# Lipophilic metabolites in cooked beef from pasture-finished versus grain-finished Black Angus cattle (positive-mode late-eluting LC-MS)

Deep pectoral muscle from Black Angus cattle either finished on rangeland forage or finished on grain in a feedlot was cooked as patties and profiled by untargeted reversed-phase LC-MS/MS, in a positive-mode run tuned for hydrophobic compounds. Fresh forage is rich in alpha-tocopherol and omega-3 fatty acids, whereas maize-based rations supply more gamma-tocopherol and omega-6 fat. The pasture-finished animals were also older and came from a different region and slaughter plant.

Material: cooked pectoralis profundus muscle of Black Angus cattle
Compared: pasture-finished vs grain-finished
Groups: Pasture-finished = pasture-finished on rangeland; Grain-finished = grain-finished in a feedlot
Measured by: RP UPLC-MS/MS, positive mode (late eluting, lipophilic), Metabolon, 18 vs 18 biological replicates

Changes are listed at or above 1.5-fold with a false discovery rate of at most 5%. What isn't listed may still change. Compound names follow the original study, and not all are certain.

Of 51 compounds compared, 11 were higher and 10 lower in “Pasture-finished” than in “Grain-finished”.

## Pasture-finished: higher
CAR 26:0 (tentative) [7.1-fold, 18/18 agree]
CAR 14:1 (tentative) [6.1-fold, 18/18 agree]
CAR 18:3 (tentative) [5.2-fold, 18/18 agree]
CAR 22:5 (tentative) [4.9-fold, 18/18 agree]
CAR 12:1 [4.7-fold, 18/18 agree]
PS 18:0_22:5 (tentative) [3.8-fold, 18/18 agree]
CAR 11:1 [3.5-fold, 18/18 agree]
alpha-Tocopherol [3.5-fold, 18/18 agree]
LPS 18:0 (tentative) [2.3-fold, 17/18 agree]
cis-3,4-Methyleneheptanoylcarnitine [2-fold, 18/18 agree]
CAR 16:1 (tentative) [1.9-fold, 17/18 agree]

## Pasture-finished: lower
gamma-Tocopherol or beta-Tocopherol [16-fold, 18/18 agree]
CAR 10:1 [5.8-fold, 18/18 agree]
CAR 24:1 (tentative) [2.2-fold, 18/18 agree]
CAR 24:2 (tentative) [2.1-fold, 18/18 agree]
Oleoyl ethanolamide [2.1-fold, 18/18 agree]
CAR 22:1 (tentative) [2-fold, 18/18 agree]
CAR 18:1;OH [1.9-fold, 18/18 agree]
CAR 16:0;OH [1.7-fold, 18/18 agree]
CAR 18:2 (tentative) [1.6-fold, 18/18 agree]
CAR 8:0 [1.5-fold, 16/18 agree]

Alpha-tocopherol is higher in pasture-finished beef while gamma- or beta-tocopherol is about 16-fold lower, matching the vitamin E forms of forage versus grain. Acylcarnitines carrying 18:3 and 22:5 chains and a phosphatidylserine with a 22:5 chain are also higher, in line with greater omega-3 intake on pasture. Age and origin differ between the groups as well as diet.